## DNAJB12 – DnaJ heat shock protein family (Hsp40) member B12, Sus scrofa

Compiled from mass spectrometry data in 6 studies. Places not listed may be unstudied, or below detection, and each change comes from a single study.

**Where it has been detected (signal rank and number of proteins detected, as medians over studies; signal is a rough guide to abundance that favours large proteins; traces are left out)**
* granulosa cells — no. 1600 of 3100 (1 study)
* anterior pituitary cells — no. 2400 of 6400 (1 study)
* pancreatic ductal organoids — no. 4200 of 8300 (1 study)
* pancreas — no. 3900 of 6900 (1 study)
* endometrium — no. 3500 of 5100 (1 study)

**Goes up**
* 6 months vs 0 months old, large-body Lijiang pigs — longissimus dorsi muscle of large-body Lijiang pigs — 2.9x (n=3)
* 6 months vs 0 months old, small-body Lijiang pigs — longissimus dorsi muscle of small-body Lijiang pigs — 2.4x (n=3)